== Caenorhabditis elegans aars-2, Alanine--tRNA ligase, cytoplasmic ==

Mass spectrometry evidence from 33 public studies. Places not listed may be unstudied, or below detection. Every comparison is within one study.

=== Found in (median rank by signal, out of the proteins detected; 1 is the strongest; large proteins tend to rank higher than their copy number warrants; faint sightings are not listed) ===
  whole animal  no. 150 of 4700 (4 studies, 120 to 230)
  young adult  no. 170 of 3000 (4 studies, 76 to 510)
  larva  no. 210 of 3300 (1 study)
  dauer larva  no. 220 of 3100 (1 study)
  embryo  no. 180 of 1900 (1 study)
  whole body  no. 380 of 4700 (9 studies, middle half 290 to 450)
  L4 larva  no. 380 of 3800 (2 studies, 360 to 390)
  gonad  no. 350 of 2500 (1 study)
  adult worm  no. 320 of 2100 (1 study)
  whole organism  no. 480 of 3800 (7 studies, 280 to 620)
  gravid adult  no. 510 of 3400 (1 study)
  germline  no. 280 of 720 (1 study)
  whole worm  no. 440 of 1400 (1 study)
  intestine  no. 550 of 2100 (1 study)

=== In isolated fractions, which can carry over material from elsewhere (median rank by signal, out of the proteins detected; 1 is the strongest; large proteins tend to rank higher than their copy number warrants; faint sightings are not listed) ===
  whole animal, insoluble fraction  no. 220 of 3900 (1 study)
  whole-animal lysate, insoluble fraction  no. 220 of 2700 (1 study)
  whole-animal lysate, soluble fraction  no. 350 of 4000 (1 study)
  whole animal, polysomes  no. 470 of 2900 (1 study)
  L4 larva, mitochondria  no. 1300 of 5900 (1 study)

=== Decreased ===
  added Hsp16.2 vs no added chaperone [insoluble fraction of lysate from non-synchronized hsp-17 deletion Caenorhabditis elegans heated at 37 °C]: 2.3-fold (n=4)

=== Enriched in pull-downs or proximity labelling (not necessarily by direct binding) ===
  GCN-1 pull-down vs N2 control [GFP-Trap pull-downs from Caenorhabditis elegans]: 3-fold (n=3)

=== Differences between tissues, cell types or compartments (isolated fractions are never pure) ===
  gonad vs intestine, tissue pooled from five worms [Caenorhabditis elegans]: 1.9-fold higher (n=4)
  gonad vs intestine [Caenorhabditis elegans]: 4.1-fold higher (n=3)